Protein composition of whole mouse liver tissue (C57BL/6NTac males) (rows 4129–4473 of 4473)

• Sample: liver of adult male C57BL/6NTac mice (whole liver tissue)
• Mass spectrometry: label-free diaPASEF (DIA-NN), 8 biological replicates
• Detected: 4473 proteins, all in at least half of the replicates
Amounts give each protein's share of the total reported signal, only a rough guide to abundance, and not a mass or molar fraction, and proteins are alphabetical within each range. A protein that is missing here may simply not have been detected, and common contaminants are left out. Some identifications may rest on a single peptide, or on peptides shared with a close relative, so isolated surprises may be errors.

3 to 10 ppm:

| Gene | Protein |
| --- | --- |
| Aars2 | Alanine--tRNA ligase, mitochondrial |
| Abcb7 | Iron-sulfur clusters transporter ABCB7, mitochondrial |
| Abcc3 | ATP-binding cassette sub-family C member 3 |
| Abhd5 | 1-acylglycerol-3-phosphate O-acyltransferase ABHD5 |
| Abitram | Protein Abitram |
| Acsl4 | Long-chain-fatty-acid--CoA ligase 4 |
| Adat2 | tRNA-specific adenosine deaminase 2 |
| Adra1b | Alpha-1B adrenergic receptor |
| Aff4 | AF4/FMR2 family member 4 |
| Ahcyl1 | S-adenosylhomocysteine hydrolase-like protein 1 |
| Akr1e2 | 1,5-anhydro-D-fructose reductase |
| Amdhd2 | N-acetylglucosamine-6-phosphate deacetylase |
| Amer1 | APC membrane recruitment protein 1 |
| Ankib1 | Ankyrin repeat and IBR domain-containing protein 1 |
| Ap1g1 | AP-1 complex subunit gamma-1 |
| Apip | Methylthioribulose-1-phosphate dehydratase |
| Appl1 | DCC-interacting protein 13-alpha |
| Aprt | Adenine phosphoribosyltransferase |
| Arhgap29 | Rho GTPase-activating protein 29 |
| Arhgef2 | Rho guanine nucleotide exchange factor 2 |
| Arid1b | AT-rich interactive domain-containing protein 1B |
| Arl1 | ADP-ribosylation factor-like protein 1 |
| Arl2bp | ADP-ribosylation factor-like protein 2-binding protein |
| Armc1 | Armadillo repeat-containing protein 1 |
| Atg13 | Autophagy-related protein 13 |
| Bag5 | BAG family molecular chaperone regulator 5 |
| Baz1b | Tyrosine-protein kinase BAZ1B |
| Bcap29 | B-cell receptor-associated protein 29 |
| Bche | Cholinesterase |
| Becn1 | Beclin-1 |
| Bhlhe40 | Class E basic helix-loop-helix protein 40 |
| Bmpr2 | Bone morphogenetic protein receptor type-2 |
| Brcc3 | Lys-63-specific deubiquitinase BRCC36 |
| Brd2 | Bromodomain-containing protein 2 |
| Bub3 | Mitotic checkpoint protein BUB3 |
| Bud31 | Protein BUD31 homolog |
| C1ra | Complement C1r-A subcomponent |
| C5 | Complement C5 |
| Camsap1 | Calmodulin-regulated spectrin-associated protein 1 |
| Capn1 | Calpain-1 catalytic subunit |
| Ccdc126 | Coiled-coil domain-containing protein 126 |
| Cdk12 | Cyclin-dependent kinase 12 |
| Cdk13 | Cyclin-dependent kinase 13 |
| Cebpz | CCAAT/enhancer-binding protein zeta |
| Cfl2 | Cofilin-2 |
| Champ1 | Chromosome alignment-maintaining phosphoprotein 1 |
| Chd4 | Chromodomain-helicase-DNA-binding protein 4 |
| Cinp | Cyclin-dependent kinase 2-interacting protein |
| Clasp1/Clasp2 | CLIP-associating protein 1 |
| Cmtr1 | Cap-specific mRNA (nucleoside-2'-O-)-methyltransferase 1 |
| Commd10 | COMM domain-containing protein 10 |
| Cpeb4 | Cytoplasmic polyadenylation element-binding protein 4 |
| Cul1 | Cullin-1 |
| Cul5 | Cullin-5 |
| Cxxc5 | CXXC-type zinc finger protein 5 |
| Cyfip2/Cyfip1 | Cytoplasmic FMR1-interacting protein 2 |
| Cyp3a25 | Cytochrome P450 3A25 |
| Cyp4f3/Cyp4f14 | Cytochrome P450 4F3 |
| Cys1 | Cystin-1 |
| Ddx42 | ATP-dependent RNA helicase DDX42 |
| Dhcr7 | 7-dehydrocholesterol reductase |
| Dhodh | Dihydroorotate dehydrogenase (quinone), mitochondrial |
| Dhx29 | ATP-dependent RNA helicase DHX29 |
| Dhx36 | ATP-dependent DNA/RNA helicase DHX36 |
| Dip2b | Disco-interacting protein 2 homolog B |
| Dnajc4 | DnaJ homolog subfamily C member 4 |
| Dtd2 | D-aminoacyl-tRNA deacylase 2 |
| E2f5 | Transcription factor E2F5 |
| Eefsec | Selenocysteine-specific elongation factor |
| Eif2b2 | Translation initiation factor eIF2B subunit beta |
| Elac2 | Zinc phosphodiesterase ELAC protein 2 |
| Epn3 | Epsin-3 |
| Ercc1 | DNA excision repair protein ERCC-1 |
| Esyt2 | Extended synaptotagmin-2 |
| Evi2a | Protein EVI2A |
| Fam177a1 | Protein FAM177A1 |
| Fbxo6 | F-box only protein 6 |
| Fdft1 | Squalene synthase |
| Fhip2a | FHF complex subunit HOOK interacting protein 2A |
| Flywch2 | FLYWCH family member 2 |
| Fmod | Fibromodulin |
| Foxn3 | Forkhead box protein N3 |
| Fxr1 | RNA-binding protein FXR1 |
| G6pdx | Glucose-6-phosphate 1-dehydrogenase X |
| Gmeb1 | Glucocorticoid modulatory element-binding protein 1 |
| Gmppa | Mannose-1-phosphate guanylyltransferase regulatory subunit alpha |
| Gnai3 | Guanine nucleotide-binding protein G(i) subunit alpha-3 |
| Gnptg | N-acetylglucosamine-1-phosphotransferase subunit gamma |
| Gps2 | G protein pathway suppressor 2 |
| Grb7 | Growth factor receptor-bound protein 7 |
| Grpel2 | GrpE protein homolog 2, mitochondrial |
| Gstm4 | Glutathione S-transferase Mu 4 |
| Gtf2b | Transcription initiation factor IIB |
| H2-Q7/H2-Q9 | H-2 class I histocompatibility antigen, Q7 alpha chain |
| Habp2 | Factor VII-activating protease |
| Haus1 | HAUS augmin-like complex subunit 1 |
| Hdac1/Hdac2 | Histone deacetylase 1 |
| Hdac6 | Protein deacetylase HDAC6 |
| Hebp2 | Heme-binding protein 2 |
| Hectd1 | E3 ubiquitin-protein ligase HECTD1 |
| Helz | Probable helicase with zinc finger domain |
| Hemk2 | Methyltransferase HEMK2 |
| Hint3 | Adenosine 5'-monophosphoramidase HINT3 |
| Hmox1 | Heme oxygenase 1 |
| Hsf1 | Heat shock factor protein 1 |
| Hspa14 | Heat shock 70 kDa protein 14 |
| Hspbp1 | Hsp70-binding protein 1 |
| Ifih1 | Interferon-induced helicase C domain-containing protein 1 |
| Ifitm1 | Interferon-induced transmembrane protein 1 |
| Ift46 | Intraflagellar transport protein 46 homolog |
| Igf1 | Insulin-like growth factor 1 |
| Igfbp5 | Insulin-like growth factor-binding protein 5 |
| Igsf5 | Immunoglobulin superfamily member 5 |
| Ikzf5 | Zinc finger protein Pegasus |
| Ilk | Scaffold protein ILK |
| Ing5 | Inhibitor of growth protein 5 |
| Inip | SOSS complex subunit C |
| Inpp1 | Inositol polyphosphate 1-phosphatase |
| Inpp5b | Type II inositol 1,4,5-trisphosphate 5-phosphatase |
| Irs2 | Insulin receptor substrate 2 |
| Itfg2 | KICSTOR complex protein ITFG2 |
| Itga9 | Integrin alpha-9 |
| Itih3 | Inter-alpha-trypsin inhibitor heavy chain H3 |
| Jag1 | Protein jagged-1 |
| Kif21a | Kinesin-like protein KIF21A |
| Klkb1 | Plasma kallikrein |
| Kpna1 | Importin subunit alpha-5 |
| Krtcap2 | Dolichyl-diphosphooligosaccharide--protein glycosyltransferase subunit KCP2 |
| Letmd1 | LETM1 domain-containing protein 1 |
| Lsamp | Limbic system-associated membrane protein |
| Ltbr | Tumor necrosis factor receptor superfamily member 3 |
| Maff | Transcription factor MafF |
| Mafg | Transcription factor MafG |
| Maml1 | Mastermind-like protein 1 |
| Mapk14 | Mitogen-activated protein kinase 14 |
| Mapk15 | Mitogen-activated protein kinase 15 |
| Mdm4 | Protein Mdm4 |
| Megf9 | Multiple epidermal growth factor-like domains protein 9 |
| Metap1d | Methionine aminopeptidase 1D, mitochondrial |
| Micall2 | MICAL-like protein 2 |
| Mif4gd | MIF4G domain-containing protein |
| Mmaa | Methylmalonic aciduria type A homolog, mitochondrial |
| Mmrn1 | Multimerin-1 |
| Mnat1 | CDK-activating kinase assembly factor MAT1 |
| Mnt | Max-binding protein MNT |
| Mphosph8 | M-phase phosphoprotein 8 |
| Mpig6b | Megakaryocyte and platelet inhibitory receptor G6b |
| Mplkip | M-phase-specific PLK1-interacting protein |
| Mrpl27 | Large ribosomal subunit protein bL27m |
| Mrpl44 | Large ribosomal subunit protein mL44 |
| Mrps9 | Small ribosomal subunit protein uS9m |
| Myh4 | Myosin-4 |
| Nck1 | SH2/SH3 adapter protein Nck1 |
| Nemf | Ribosome quality control complex subunit NEMF |
| Nexn | Nexilin |
| Nfatc2ip | NFATC2-interacting protein |
| Nfkbie | NF-kappa-B inhibitor epsilon |
| Nsd1 | Histone-lysine N-methyltransferase, H3 lysine-36 specific |
| Nubpl | Iron-sulfur cluster transfer protein NUBPL |
| Nudt16 | U8 snoRNA-decapping enzyme |
| Nudt19 | Acyl-coenzyme A diphosphatase NUDT19 |
| Obp2a | Odorant-binding protein 2a |
| Odf2 | Outer dense fiber protein 2 |
| Onecut2 | One cut domain family member 2 |
| P01662 | Ig kappa chain V-III region ABPC 22/PC 9245 |
| Pank1 | Pantothenate kinase 1 |
| Pard6b | Partitioning defective 6 homolog beta |
| Parp9 | Protein mono-ADP-ribosyltransferase PARP9 |
| Paxbp1 | PAX3- and PAX7-binding protein 1 |
| Pex13 | Peroxisomal membrane protein PEX13 |
| Pex16 | Peroxisomal membrane protein PEX16 |
| Pex6 | Peroxisomal ATPase PEX6 |
| Pgm3 | Phosphoacetylglucosamine mutase |
| Phf8 | Histone lysine demethylase PHF8 |
| Phxr5 | Putative per-hexamer repeat protein 5 |
| Pi4k2a | Phosphatidylinositol 4-kinase type 2-alpha |
| Pip5k1c | Phosphatidylinositol 4-phosphate 5-kinase type-1 gamma |
| Plcb3 | 1-phosphatidylinositol 4,5-bisphosphate phosphodiesterase beta-3 |
| Plpp1 | Phospholipid phosphatase 1 |
| Pnkp | Bifunctional polynucleotide phosphatase/kinase |
| Pole4 | DNA polymerase epsilon subunit 4 |
| Pon2 | Serum paraoxonase/arylesterase 2 |
| Ppp1r11 | E3 ubiquitin-protein ligase PPP1R11 |
| Ppp1r3g | Protein phosphatase 1 regulatory subunit 3G |
| Ppp2r1b | Serine/threonine-protein phosphatase 2A 65 kDa regulatory subunit A beta isoform |
| Ppp2r2a | Serine/threonine-protein phosphatase 2A 55 kDa regulatory subunit B alpha isoform |
| Prkag2 | 5'-AMP-activated protein kinase subunit gamma-2 |
| Prpf4 | U4/U6 small nuclear ribonucleoprotein Prp4 |
| Prr3 | Proline-rich protein 3 |
| Prune1 | Exopolyphosphatase PRUNE1 |
| Prxl2b | Prostamide/prostaglandin F synthase |
| Psmb10 | Proteasome subunit beta type-10 |
| Psmg1 | Proteasome assembly chaperone 1 |
| Ptbp3 | Polypyrimidine tract-binding protein 3 |
| Ptpn11 | Tyrosine-protein phosphatase non-receptor type 11 |
| Ptprj | Receptor-type tyrosine-protein phosphatase eta |
| Pycard | Apoptosis-associated speck-like protein containing a CARD |
| Q8BGC1 | UPF0489 protein C5orf22 homolog |
| Q8K207 | Uncharacterized protein C1orf21 homolog |
| Q9CQ90 | Uncharacterized protein C9orf85 homolog |
| Rab21 | Ras-related protein Rab-21 |
| Rab3gap1 | Rab3 GTPase-activating protein catalytic subunit |
| Rabgap1 | Rab GTPase-activating protein 1 |
| Rac2 | Ras-related C3 botulinum toxin substrate 2 |
| Rad21 | Double-strand-break repair protein rad21 homolog |
| Raver1 | Ribonucleoprotein PTB-binding 1 |
| Rbfox2/Rbfox1 | RNA binding protein fox-1 homolog 2 |
| Rbks | Ribokinase |
| Rbm15 | RNA-binding protein 15 |
| Rbm4b | RNA-binding protein 4B |
| Rhot1 | Mitochondrial Rho GTPase 1 |
| Rif1 | Telomere-associated protein RIF1 |
| Rnf2 | E3 ubiquitin-protein ligase RING2 |
| Rps23 | Small ribosomal subunit protein uS12 |
| Rsrc2 | Arginine/serine-rich coiled-coil protein 2 |
| Rufy1 | RUN and FYVE domain-containing protein 1 |
| Ruvbl2 | RuvB-like 2 |
| Scyl1 | N-terminal kinase-like protein |
| Sdc3 | Syndecan-3 |
| Sepsecs | O-phosphoseryl-tRNA(Sec) selenium transferase |
| Serinc1 | Serine incorporator 1 |
| Sf3b6 | Splicing factor 3B subunit 6 |
| Sh3bp5l | SH3 domain-binding protein 5-like |
| Shld1 | Shieldin complex subunit 1 |
| Shq1 | Protein SHQ1 homolog |
| Slc17a2 | Sodium-dependent phosphate transport protein 3 |
| Slc25a11 | Mitochondrial 2-oxoglutarate/malate carrier protein |
| Slc25a21 | Mitochondrial 2-oxodicarboxylate carrier |
| Slc30a10 | Calcium/manganese antiporter SLC30A10 |
| Slc36a1 | Proton-coupled amino acid transporter 1 |
| Smagp | Small cell adhesion glycoprotein |
| Smarca5 | SWI/SNF-related matrix-associated actin-dependent regulator of chromatin subfamily A member 5 |
| Smu1 | WD40 repeat-containing protein SMU1 |
| Snx6 | Sorting nexin-6 |
| Sowahb | Ankyrin repeat domain-containing protein SOWAHB |
| Srr | Serine racemase |
| Stap2 | Signal-transducing adaptor protein 2 |
| Stard4 | StAR-related lipid transfer protein 4 |
| Stat2 | Signal transducer and activator of transcription 2 |
| Stk4 | Serine/threonine-protein kinase 4 |
| Stx3 | Syntaxin-3 |
| Sun1 | SUN domain-containing protein 1 |
| Surf1 | Surfeit locus protein 1 |
| Surf2 | Surfeit locus protein 2 |
| Tbc1d13 | TBC1 domain family member 13 |
| Tbc1d9b | TBC1 domain family member 9B |
| Tbl1xr1 | F-box-like/WD repeat-containing protein TBL1XR1 |
| Tbrg4 | FAST kinase domain-containing protein 4 |
| Tceal9 | Transcription elongation factor A protein-like 9 |
| Tcf20 | Transcription factor 20 |
| Tdrkh | Tudor and KH domain-containing protein |
| Tent4b | Terminal nucleotidyltransferase 4B |
| Tgfb1i1 | Transforming growth factor beta-1-induced transcript 1 protein |
| Tm9sf1 | Transmembrane 9 superfamily member 1 |
| Tmem167a | Protein kish-A |
| Tmprss6 | Transmembrane protease serine 6 |
| Tnk2 | Activated CDC42 kinase 1 |
| Tpcn1 | Two pore calcium channel protein 1 |
| Tradd | Tumor necrosis factor receptor type 1-associated DEATH domain protein |
| Trappc12 | Trafficking protein particle complex subunit 12 |
| Trub1 | Pseudouridylate synthase TRUB1 |
| Tsn | Translin |
| Tspan14 | Tetraspanin-14 |
| Tspan4 | Tetraspanin-4 |
| Ttc33 | Tetratricopeptide repeat protein 33 |
| Ttyh3 | Protein tweety homolog 3 |
| Ube2e2 | Ubiquitin-conjugating enzyme E2 E2 |
| Ube2o | (E3-independent) E2 ubiquitin-conjugating enzyme UBE2O |
| Ube4b | Ubiquitin conjugation factor E4 B |
| Ubn1 | Ubinuclein-1 |
| Ubxn2a | UBX domain-containing protein 2A |
| Uchl1 | Ubiquitin carboxyl-terminal hydrolase isozyme L1 |
| Ugt3a1 | UDP-glucuronosyltransferase 3A1 |
| Umps | Uridine 5'-monophosphate synthase |
| Uqcc4 | Ubiquinol-cytochrome c reductase complex assembly factor 4 |
| Usp15 | Ubiquitin carboxyl-terminal hydrolase 15 |
| Usp19 | Ubiquitin carboxyl-terminal hydrolase 19 |
| Usp25 | Ubiquitin carboxyl-terminal hydrolase 25 |
| Vhl | von Hippel-Lindau disease tumor suppressor |
| Vkorc1l1 | Vitamin K epoxide reductase complex subunit 1-like protein 1 |
| Vmp1 | Vacuole membrane protein 1 |
| Wdr55 | WD repeat-containing protein 55 |
| Wdr73 | Integrator complex assembly factor WDR73 |
| Xpnpep3 | Xaa-Pro aminopeptidase 3 |
| Xrcc1 | DNA repair protein XRCC1 |
| Yipf5 | Protein YIPF5 |
| Zfp41 | Zinc finger protein 41 |
| Zfp646 | Zinc finger protein 646 |
| Znf22 | Zinc finger protein 22 |
| Znf609 | Zinc finger protein 609 |

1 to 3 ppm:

| Gene name | Protein |
| --- | --- |
| Actr1b | Beta-centractin |
| Adpgk | ADP-dependent glucokinase |
| Akr1b7/Akr1b8 | Aldo-keto reductase family 1 member B7 |
| Atg12 | Ubiquitin-like protein ATG12 |
| Atpaf2 | ATP synthase mitochondrial F1 complex assembly factor 2 |
| C8b | Complement component C8 beta chain |
| Cask | Peripheral plasma membrane protein CASK |
| Cbl | E3 ubiquitin-protein ligase CBL |
| Ccny | Cyclin-Y |
| Copz2 | Coatomer subunit zeta-2 |
| Cspp1 | Centrosome and spindle pole associated protein 1 |
| Cul3 | Cullin-3 |
| Dhx30 | ATP-dependent RNA helicase DHX30 |
| Dusp23 | Dual specificity protein phosphatase 23 |
| Dynll1/Dynll2 | Dynein light chain 1, cytoplasmic |
| Ehmt1 | Histone-lysine N-methyltransferase EHMT1 |
| Gp1bb | Platelet glycoprotein Ib beta chain |
| Hes1 | Transcription factor HES-1 |
| Lpin1 | Phosphatidate phosphatase LPIN1 |
| Mib1 | E3 ubiquitin-protein ligase MIB1 |
| Nedd1 | Protein NEDD1 |
| Nme3 | Nucleoside diphosphate kinase 3 |
| Nup155 | Nuclear pore complex protein Nup155 |
| Pla2r1 | Secretory phospholipase A2 receptor |
| Ppm1f | Protein phosphatase 1F |
| Ppp1r3b | Protein phosphatase 1 regulatory subunit 3B |
| Prpf19 | Pre-mRNA-processing factor 19 |
| Prpf8 | Pre-mRNA-processing-splicing factor 8 |
| Rab3gap2 | Rab3 GTPase-activating protein non-catalytic subunit |
| rp9 | Retinitis pigmentosa 9 protein homolog |
| Rpap1 | RNA polymerase II-associated protein 1 |
| Rtn1 | Reticulon-1 |
| Sars2 | Serine--tRNA ligase, mitochondrial |
| Secisbp2l | Selenocysteine insertion sequence-binding protein 2-like |
| Sidt2 | SID1 transmembrane family member 2 |
| Slc9a1 | Sodium/hydrogen exchanger 1 |
| Slco1a6/Slco1a4 | Solute carrier organic anion transporter family member 1A6 |
| Smim11 | Small integral membrane protein 11 |
| Stxbp3 | Syntaxin-binding protein 3 |
| Svbp | Small vasohibin-binding protein |
| Tef | Thyrotroph embryonic factor |
| Timm29 | Mitochondrial import inner membrane translocase subunit Tim29 |
| Tmem219 | Insulin-like growth factor-binding protein 3 receptor |
| Tmem51 | Transmembrane protein 51 |
| Tnfrsf14 | Tumor necrosis factor receptor superfamily member 14 |
| Tnip2 | TNFAIP3-interacting protein 2 |
| Traf3ip1 | TRAF3-interacting protein 1 |
| Treh | Trehalase |
| Uba5 | Ubiquitin-like modifier-activating enzyme 5 |
| Usp39 | Ubiquitin carboxyl-terminal hydrolase 39 |
| Wdr81 | WD repeat-containing protein 81 |
| Znf76 | Zinc finger protein 76 |

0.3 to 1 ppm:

| Gene name | Protein name |
| --- | --- |
| Mpc2 | Mitochondrial pyruvate carrier 2 |
| Myo9b | Unconventional myosin-IXb |
| Nelfb | Negative elongation factor B |